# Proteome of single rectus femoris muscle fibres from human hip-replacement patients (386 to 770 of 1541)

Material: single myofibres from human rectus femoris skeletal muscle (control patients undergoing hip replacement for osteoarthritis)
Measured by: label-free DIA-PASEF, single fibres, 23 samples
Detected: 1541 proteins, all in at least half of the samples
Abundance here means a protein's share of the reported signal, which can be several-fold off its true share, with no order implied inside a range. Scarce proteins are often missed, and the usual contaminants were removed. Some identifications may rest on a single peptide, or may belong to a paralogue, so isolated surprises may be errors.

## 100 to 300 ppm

| gene name | protein |
| --- | --- |
| ACOT2 | Acyl-coenzyme A thioesterase 2, mitochondrial |
| ADSL | Adenylosuccinate lyase |
| ADSS1 | Adenylosuccinate synthetase isozyme 1 |
| AHCY | Adenosylhomocysteinase |
| AHNAK | Neuroblast differentiation-associated protein AHNAK |
| AIFM1 | Apoptosis-inducing factor 1, mitochondrial |
| AK3 | GTP:AMP phosphotransferase AK3, mitochondrial |
| AKR1C2 | Aldo-keto reductase family 1 member C2 |
| ALDH1A1 | Aldehyde dehydrogenase 1A1 |
| ALDH1B1 | Aldehyde dehydrogenase X, mitochondrial |
| ALDH2 | Aldehyde dehydrogenase, mitochondrial |
| ALDH4A1 | Delta-1-pyrroline-5-carboxylate dehydrogenase, mitochondrial |
| ANXA1 | Annexin A1 |
| ARF1 | ADP-ribosylation factor 1 |
| ATP1A2 | Sodium/potassium-transporting ATPase subunit alpha-2 |
| ATP5F1D | ATP synthase F(1) complex subunit delta, mitochondrial |
| BTF3 | Transcription factor BTF3 |
| CACNB1 | Voltage-dependent L-type calcium channel subunit beta-1 |
| CAMK2A | Calcium/calmodulin-dependent protein kinase type II subunit alpha |
| CANX | Calnexin |
| CAST | Calpastatin |
| CD36 | Platelet glycoprotein 4 |
| CKB | Creatine kinase B-type |
| CLNS1A | Methylosome subunit pICln |
| CYC1 | Cytochrome c1, heme protein, mitochondrial |
| CYCS | Cytochrome c |
| DAG1 | Dystroglycan 1 |
| DCTN2 | Dynactin subunit 2 |
| DGLUCY | D-glutamate cyclase, mitochondrial |
| DHRS7C | Dehydrogenase/reductase SDR family member 7C |
| ECM1 | Extracellular matrix protein 1 |
| ESYT2 | Extended synaptotagmin-2 |
| FHL3 | Four and a half LIM domains protein 3 |
| FHOD1 | FH1/FH2 domain-containing protein 1 |
| FLNB | Filamin-B |
| GATAD2B | Transcriptional repressor p66-beta |
| GC | Vitamin D-binding protein |
| GGCT | Gamma-glutamylcyclotransferase |
| GNAI2 | Guanine nucleotide-binding protein G(i) subunit alpha-2 |
| GSTO1 | Glutathione S-transferase omega-1 |
| HAGH | Hydroxyacylglutathione hydrolase, mitochondrial |
| HARS1 | Histidine--tRNA ligase, cytoplasmic |
| HIBADH | 3-hydroxyisobutyrate dehydrogenase, mitochondrial |
| HINT1 | Adenosine 5'-monophosphoramidase HINT1 |
| HNRNPA2B1 | Heterogeneous nuclear ribonucleoproteins A2/B1 |
| HNRNPU | Heterogeneous nuclear ribonucleoprotein U |
| HSPB8 | Heat shock protein beta-8 |
| HSPG2 | Basement membrane-specific heparan sulfate proteoglycan core protein |
| IGKV4-1 | Immunoglobulin kappa variable 4-1 |
| KNG1 | Kininogen-1 |
| LAMP2 | Lysosome-associated membrane glycoprotein 2 |
| LGALS3 | Galectin-3 |
| LMCD1 | LIM and cysteine-rich domains protein 1 |
| LMNB2 | Lamin-B2 |
| LMOD3 | Leiomodin-3 |
| MGST3 | Glutathione S-transferase 3, mitochondrial |
| MIF | Macrophage migration inhibitory factor |
| MT-ATP8 | ATP synthase F(0) complex subunit 8 |
| MUSTN1 | Musculoskeletal embryonic nuclear protein 1 |
| MYL12B | Myosin regulatory light chain 12B |
| MYL4 | Myosin light chain 4 |
| NAP1L4 | Nucleosome assembly protein 1-like 4 |
| NDUFA5 | NADH dehydrogenase [ubiquinone] 1 alpha subcomplex subunit 5 |
| NDUFA6 | NADH dehydrogenase [ubiquinone] 1 alpha subcomplex subunit 6 |
| NDUFA8 | NADH dehydrogenase [ubiquinone] 1 alpha subcomplex subunit 8 |
| NDUFB10 | NADH dehydrogenase [ubiquinone] 1 beta subcomplex subunit 10 |
| NDUFS7 | NADH dehydrogenase [ubiquinone] iron-sulfur protein 7, mitochondrial |
| NOL3 | Nucleolar protein 3 |
| NSFL1C | NSFL1 cofactor p47 |
| NT5C1A | Cytosolic 5'-nucleotidase 1A |
| OBSCN | Obscurin |
| OGN | Mimecan |
| PCYOX1 | Prenylcysteine oxidase 1 |
| PFN1 | Profilin-1 |
| PHKG1 | Phosphorylase b kinase gamma catalytic chain, skeletal muscle/heart isoform |
| PLIN3 | Perilipin-3 |
| PLIN4 | Perilipin-4 |
| PPP1CB | Serine/threonine-protein phosphatase PP1-beta catalytic subunit |
| PPP1R2 | Protein phosphatase inhibitor 2 |
| PRDX5 | Peroxiredoxin-5, mitochondrial |
| PRKACA | cAMP-dependent protein kinase catalytic subunit alpha |
| PRKAR2A | cAMP-dependent protein kinase type II-alpha regulatory subunit |
| PSAP | Prosaposin |
| PSMA2 | Proteasome subunit alpha type-2 |
| PSMB3 | Proteasome subunit beta type-3 |
| PSMB4 | Proteasome subunit beta type-4 |
| PSMC3 | 26S proteasome regulatory subunit 6A |
| RAB10 | Ras-related protein Rab-10 |
| RAB7A | Ras-related protein Rab-7a |
| RAD23B | UV excision repair protein RAD23 homolog B |
| RPL12 | Large ribosomal subunit protein uL11 |
| RPL14 | Large ribosomal subunit protein eL14 |
| RPL22 | Large ribosomal subunit protein eL22 |
| RPL26L1 | Ribosomal protein uL24-like |
| RPL9 | Large ribosomal subunit protein uL6 |
| RPLP0 | Large ribosomal subunit protein uL10 |
| RPS18 | Small ribosomal subunit protein uS13 |
| RPS3A | Small ribosomal subunit protein eS1 |
| RTN4 | Reticulon-4 |
| SELENBP1 | Methanethiol oxidase |
| SERPINB1 | Leukocyte elastase inhibitor |
| SERPINB6 | Serpin B6 |
| SERPINC1 | Antithrombin-III |
| ST13 | Hsc70-interacting protein |
| STBD1 | Starch-binding domain-containing protein 1 |
| SUCLG1 | Succinate--CoA ligase [ADP/GDP-forming] subunit alpha, mitochondrial |
| TUBA1B | Tubulin alpha-1B chain |
| TWF2 | Twinfilin-2 |
| TXLNB | Beta-taxilin |
| UBA1 | Ubiquitin-like modifier-activating enzyme 1 |
| UQCR10 | Cytochrome b-c1 complex subunit 9 |
| UQCRQ | Cytochrome b-c1 complex subunit 8 |
| VAPA | Vesicle-associated membrane protein-associated protein A |

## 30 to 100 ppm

| symbol | protein |
| --- | --- |
| A1BG | Alpha-1B-glycoprotein |
| AAMDC | Mth938 domain-containing protein |
| ACOT13 | Acyl-coenzyme A thioesterase 13 |
| ACTBL2 | Beta-actin-like protein 2 |
| ADIPOQ | Adiponectin |
| AFG3L2 | Mitochondrial inner membrane m-AAA protease component AFG3L2 |
| AK2 | Adenylate kinase 2, mitochondrial |
| ALDH3A2 | Aldehyde dehydrogenase family 3 member A2 |
| ALDH5A1 | Succinate-semialdehyde dehydrogenase, mitochondrial |
| ALDOC | Fructose-bisphosphate aldolase C |
| ALYREF | THO complex subunit 4 |
| ANXA3 | Annexin A3 |
| ANXA4 | Annexin A4 |
| APCS | Serum amyloid P-component |
| APEH | Acylamino-acid-releasing enzyme |
| APOA2 | Apolipoprotein A-II |
| APOA4 | Apolipoprotein A-IV |
| APOH | Beta-2-glycoprotein 1 |
| APOOL | MICOS complex subunit MIC27 |
| ARL6IP5 | PRA1 family protein 3 |
| ASAH1 | Acid ceramidase |
| ASPH | Aspartyl/asparaginyl beta-hydroxylase |
| ATIC | Bifunctional purine biosynthesis protein ATIC |
| ATP5ME | ATP synthase F(0) complex subunit e, mitochondrial |
| BANF1 | Barrier-to-autointegration factor |
| BCL2L13 | Bcl-2-like protein 13 |
| BZW2 | eIF5-mimic protein 1 |
| CAB39 | Calcium-binding protein 39 |
| CACNG1 | Voltage-dependent calcium channel gamma-1 subunit |
| CAND2 | Cullin-associated NEDD8-dissociated protein 2 |
| CAPZA1 | F-actin-capping protein subunit alpha-1 |
| CAVIN4 | Caveolae-associated protein 4 |
| CCDC124 | Coiled-coil domain-containing protein 124 |
| CCT2 | T-complex protein 1 subunit beta |
| CCT3 | T-complex protein 1 subunit gamma |
| CCT5 | T-complex protein 1 subunit epsilon |
| CCT6A | T-complex protein 1 subunit zeta |
| CCT7 | T-complex protein 1 subunit eta |
| CCT8 | T-complex protein 1 subunit theta |
| CD59 | CD59 glycoprotein |
| CDC42 | Cell division control protein 42 homolog |
| CFH | Complement factor H |
| CLU | Clusterin |
| CMYA5 | Cardiomyopathy-associated protein 5 |
| COL15A1 | Collagen alpha-1(XV) chain |
| COL1A1 | Collagen alpha-1(I) chain |
| COL4A1 | Collagen alpha-1(IV) chain |
| COPS2 | COP9 signalosome complex subunit 2 |
| COPS4 | COP9 signalosome complex subunit 4 |
| COPS7A | COP9 signalosome complex subunit 7a |
| COQ5 | 2-methoxy-6-polyprenyl-1,4-benzoquinol methylase, mitochondrial |
| COQ7 | NADPH-dependent 3-demethoxyubiquinone 3-hydroxylase, mitochondrial |
| CORO6 | Coronin-6 |
| COX6A2 | Cytochrome c oxidase subunit 6A2, mitochondrial |
| COX7A2 | Cytochrome c oxidase subunit 7A2, mitochondrial |
| CP | Ceruloplasmin |
| CPPED1 | Serine/threonine-protein phosphatase CPPED1 |
| CRYZ | Quinone oxidoreductase |
| CST3 | Cystatin-C |
| CTSB | Cathepsin B |
| CUTC | Copper homeostasis protein cutC homolog |
| CZIB | CXXC motif containing zinc binding protein |
| DCXR | L-xylulose reductase |
| DDAH1 | N(G),N(G)-dimethylarginine dimethylaminohydrolase 1 |
| DDB1 | DNA damage-binding protein 1 |
| DDOST | Dolichyl-diphosphooligosaccharide--protein glycosyltransferase 48 kDa subunit |
| DDX1 | ATP-dependent RNA helicase DDX1 |
| DDX39B | Spliceosome RNA helicase DDX39B |
| DEFA1 | Neutrophil defensin 1 |
| DHRS7 | Dehydrogenase/reductase SDR family member 7 |
| DMD | Dystrophin |
| DNAJA2 | DnaJ homolog subfamily A member 2 |
| DNAJB4 | DnaJ homolog subfamily B member 4 |
| DNM1L | Dynamin-1-like protein |
| DPP3 | Dipeptidyl peptidase 3 |
| DPYSL3 | Dihydropyrimidinase-related protein 3 |
| DUSP3 | Dual specificity protein phosphatase 3 |
| DYSF | Dysferlin |
| ECHDC3 | Enoyl-CoA hydratase domain-containing protein 3, mitochondrial |
| ECI2 | Enoyl-CoA delta isomerase 2 |
| EDF1 | Endothelial differentiation-related factor 1 |
| EHD2 | EH domain-containing protein 2 |
| EIF1AY | Eukaryotic translation initiation factor 1A, Y-chromosomal |
| EIF3J | Eukaryotic translation initiation factor 3 subunit J |
| EIF4H | Eukaryotic translation initiation factor 4H |
| EIF5 | Eukaryotic translation initiation factor 5 |
| ENDOD1 | Endonuclease domain-containing 1 protein |
| EPDR1 | Mammalian ependymin-related protein 1 |
| ETFDH | Electron transfer flavoprotein-ubiquinone oxidoreductase, mitochondrial |
| FGB | Fibrinogen beta chain |
| FKBP1A | Peptidyl-prolyl cis-trans isomerase FKBP1A |
| FUNDC2 | FUN14 domain-containing protein 2 |
| GET3 | ATPase GET3 |
| GLOD4 | Glyoxalase domain-containing protein 4 |
| GMPPB | Mannose-1-phosphate guanylyltransferase catalytic subunit beta |
| GPT | Alanine aminotransferase 1 |
| GSTM3 | Glutathione S-transferase Mu 3 |
| H2AC4 | Histone H2A type 1-B/E |
| H3-3A | Histone H3.3 |
| HBD | Hemoglobin subunit delta |
| HDGF | Hepatoma-derived growth factor |
| HHATL | Protein-cysteine N-palmitoyltransferase HHAT-like protein |
| HK1 | Hexokinase-1 |
| HMGB1 | High mobility group protein B1 |
| HNRNPA1 | Heterogeneous nuclear ribonucleoprotein A1 |
| HNRNPA3 | Heterogeneous nuclear ribonucleoprotein A3 |
| HNRNPC | Heterogeneous nuclear ribonucleoproteins C1/C2 |
| HNRNPH1 | Heterogeneous nuclear ribonucleoprotein H |
| HNRNPK | Heterogeneous nuclear ribonucleoprotein K |
| HSP90B1 | Endoplasmin |
| HSPA4 | Heat shock 70 kDa protein 4 |
| HSPB3 | Heat shock protein beta-3 |
| HSPE1 | 10 kDa heat shock protein, mitochondrial |
| IARS2 | Isoleucine--tRNA ligase, mitochondrial |
| IDE | Insulin-degrading enzyme |
| IDH1 | Isocitrate dehydrogenase [NADP] cytoplasmic |
| IDH3B | Isocitrate dehydrogenase [NAD] subunit beta, mitochondrial |
| IDI2 | Isopentenyl-diphosphate delta-isomerase 2 |
| IGHV3-30 | Immunoglobulin heavy variable 3-30 |
| IGHV3-9 | Immunoglobulin heavy variable 3-9 |
| IGKV1-27 | Immunoglobulin kappa variable 1-27 |
| IMPA2 | Inositol monophosphatase 2 |
| IMPDH2 | Inosine-5'-monophosphate dehydrogenase 2 |
| IPO5 | Importin-5 |
| ITIH2 | Inter-alpha-trypsin inhibitor heavy chain H2 |
| JCHAIN | Immunoglobulin J chain |
| JPH1 | Junctophilin-1 |
| KPNA1 | Importin subunit alpha-5 |
| KPNA3 | Importin subunit alpha-4 |
| KPNA4 | Importin subunit alpha-3 |
| KPNB1 | Importin subunit beta-1 |
| L2HGDH | L-2-hydroxyglutarate dehydrogenase, mitochondrial |
| LACTB | Serine beta-lactamase-like protein LACTB, mitochondrial |
| LAMA2 | Laminin subunit alpha-2 |
| LAMB1 | Laminin subunit beta-1 |
| LAMP1 | Lysosome-associated membrane glycoprotein 1 |
| LAP3 | Cytosol aminopeptidase |
| LGALSL | Galectin-related protein |
| LMOD2 | Leiomodin-2 |
| LRPAP1 | Alpha-2-macroglobulin receptor-associated protein |
| LRPPRC | Leucine-rich PPR motif-containing protein, mitochondrial |
| LRRC20 | Leucine-rich repeat-containing protein 20 |
| LRRC47 | Leucine-rich repeat-containing protein 47 |
| LTA4H | Leukotriene A-4 hydrolase |
| LYPLA1 | Acyl-protein thioesterase 1 |
| MACROH2A1 | Core histone macro-H2A.1 |
| MAP2K1 | Dual specificity mitogen-activated protein kinase kinase 1 |
| MAP3K20 | Mitogen-activated protein kinase kinase kinase 20 |
| MPI | Mannose-6-phosphate isomerase |
| MT-ATP6 | ATP synthase F(0) complex subunit a |
| MTCH2 | Mitochondrial carrier homolog 2 |
| MTHFD1 | C-1-tetrahydrofolate synthase, cytoplasmic |
| MYH14 | Myosin-14 |
| MYL6 | Myosin light polypeptide 6 |
| MYPN | Myopalladin |
| NAP1L1 | Nucleosome assembly protein 1-like 1 |
| NCL | Nucleolin |
| NDUFB3 | NADH dehydrogenase [ubiquinone] 1 beta subcomplex subunit 3 |
| NDUFS6 | NADH dehydrogenase [ubiquinone] iron-sulfur protein 6, mitochondrial |
| NDUFS8 | NADH dehydrogenase [ubiquinone] iron-sulfur protein 8, mitochondrial |
| NEDD8 | Ubiquitin-like protein NEDD8 |
| NEXN | Nexilin |
| NID2 | Nidogen-2 |
| NIPSNAP3B | Protein NipSnap homolog 3B |
| NIT2 | Omega-amidase NIT2 |
| NQO2 | Ribosyldihydronicotinamide dehydrogenase [quinone] |
| OPA1 | Dynamin-like GTPase OPA1, mitochondrial |
| PAFAH1B1 | Platelet-activating factor acetylhydrolase IB subunit beta |
| PCBD2 | Pterin-4-alpha-carbinolamine dehydratase 2 |
| PCBP2 | Poly(rC)-binding protein 2 |
| PDCD6IP | Programmed cell death 6-interacting protein |
| PDHX | Pyruvate dehydrogenase protein X component, mitochondrial |
| PDIA3 | Protein disulfide-isomerase A3 |
| PDIA6 | Protein disulfide-isomerase A6 |
| PERM1 | PGC-1 and ERR-induced regulator in muscle protein 1 |
| PGAM1 | Phosphoglycerate mutase 1 |
| PGP | Glycerol-3-phosphate phosphatase |
| PGRMC2 | Membrane-associated progesterone receptor component 2 |
| PHKA1 | Phosphorylase b kinase regulatory subunit alpha, skeletal muscle isoform |
| PHKB | Phosphorylase b kinase regulatory subunit beta |
| PLG | Plasminogen |
| PPP1R12B | Protein phosphatase 1 regulatory subunit 12B |
| PPP1R3A | Protein phosphatase 1 regulatory subunit 3A |
| PPP2CB | Serine/threonine-protein phosphatase 2A catalytic subunit beta isoform |
| PPP3CB | Serine/threonine-protein phosphatase 2B catalytic subunit beta isoform |
| PRELP | Prolargin |
| PREP | Prolyl endopeptidase |
| PRKAR1A | cAMP-dependent protein kinase type I-alpha regulatory subunit |
| PRKCSH | Glucosidase 2 subunit beta |
| PRR33 | Proline-rich protein 33 |
| PSMA1 | Proteasome subunit alpha type-1 |
| PSMB5 | Proteasome subunit beta type-5 |
| PSMC1 | 26S proteasome regulatory subunit 4 |
| PSMC4 | 26S proteasome regulatory subunit 6B |
| PSMC6 | 26S proteasome regulatory subunit 10B |
| PSMD11 | 26S proteasome non-ATPase regulatory subunit 11 |
| PSMD2 | 26S proteasome non-ATPase regulatory subunit 2 |
| PSMD4 | 26S proteasome non-ATPase regulatory subunit 4 |
| PSMD7 | 26S proteasome non-ATPase regulatory subunit 7 |
| PSME1 | Proteasome activator complex subunit 1 |
| PSME2 | Proteasome activator complex subunit 2 |
| PTGES2 | Prostaglandin E synthase 2 |
| PYGB | Glycogen phosphorylase, brain form |
| RAB11B | Ras-related protein Rab-11B |
| RAB21 | Ras-related protein Rab-21 |
| RAB5B | Ras-related protein Rab-5B |
| RACK1 | Small ribosomal subunit protein RACK1 |
| RAD23A | UV excision repair protein RAD23 homolog A |
| RAN | GTP-binding nuclear protein Ran |
| RDX | Radixin |
| RHOA | Transforming protein RhoA |
| RPL10A | Large ribosomal subunit protein uL1 |
| RPL11 | Large ribosomal subunit protein uL5 |
| RPL23A | Large ribosomal subunit protein uL23 |
| RPL27 | Large ribosomal subunit protein eL27 |
| RPL27A | Large ribosomal subunit protein uL15 |
| RPL31 | Large ribosomal subunit protein eL31 |
| RPL6 | Large ribosomal subunit protein eL6 |
| RPL7A | Large ribosomal subunit protein eL8 |
| RPS12 | Small ribosomal subunit protein eS12 |
| RPS15A | Small ribosomal subunit protein uS8 |
| RPS20 | Small ribosomal subunit protein uS10 |
| RPS25 | Small ribosomal subunit protein eS25 |
| RPS6KA3 | Ribosomal protein S6 kinase alpha-3 |
| RPSA | Small ribosomal subunit protein uS2 |
| RTCB | RNA-splicing ligase RtcB homolog |
| RYR1 | Ryanodine receptor 1 |
| S100A11 | Protein S100-A11 |
| SAMM50 | Sorting and assembly machinery component 50 homolog |
| SAR1B | Small COPII coat GTPase SAR1B |
| SERBP1 | SERPINE1 mRNA-binding protein 1 |
| SERPING1 | Plasma protease C1 inhibitor |
| SGCA | Alpha-sarcoglycan |
| SGCB | Beta-sarcoglycan |
| SGCD | Delta-sarcoglycan |
| SGCG | Gamma-sarcoglycan |
| SKP1 | S-phase kinase-associated protein 1 |
| SLC25A5 | ADP/ATP translocase 2 |
| SNTA1 | Alpha-1-syntrophin |
| SPTB | Spectrin beta chain, erythrocytic |
| SRSF3 | Serine/arginine-rich splicing factor 3 |
| STIM1 | Stromal interaction molecule 1 |
| STRAP | Serine-threonine kinase receptor-associated protein |
| STUB1 | E3 ubiquitin-protein ligase CHIP |
| SUCLG2 | Succinate--CoA ligase [GDP-forming] subunit beta, mitochondrial |
| SYNCRIP | Heterogeneous nuclear ribonucleoprotein Q |
| TACO1 | Translational activator of cytochrome c oxidase 1 |
| TATDN1 | Deoxyribonuclease TATDN1 |
| TFAM | Transcription factor A, mitochondrial |
| TIMM44 | Mitochondrial import inner membrane translocase subunit TIM44 |
| TMED10 | Transmembrane emp24 domain-containing protein 10 |
| TMEM43 | Transmembrane protein 43 |
| TMOD1 | Tropomodulin-1 |
| TOLLIP | Toll-interacting protein |
| TPM4 | Tropomyosin alpha-4 chain |
| TPT1 | Translationally-controlled tumor protein |
| TRIP10 | Cdc42-interacting protein 4 |
| TST | Thiosulfate sulfurtransferase |
| TTR | Transthyretin |
| TXN2 | Thioredoxin, mitochondrial |
| TXNL1 | Thioredoxin-like protein 1 |
| UBE2N | Ubiquitin-conjugating enzyme E2 N |
| UBE2V2 | Ubiquitin-conjugating enzyme E2 variant 2 |
| UBXN1 | UBX domain-containing protein 1 |
| UCHL1 | Ubiquitin carboxyl-terminal hydrolase isozyme L1 |
| UCHL3 | Ubiquitin carboxyl-terminal hydrolase isozyme L3 |
| UNC45B | Protein unc-45 homolog B |
| UQCRB | Cytochrome b-c1 complex subunit 7 |
| USO1 | General vesicular transport factor p115 |
| USP14 | Ubiquitin carboxyl-terminal hydrolase 14 |
| VTN | Vitronectin |
| YWHAB | 14-3-3 protein beta/alpha |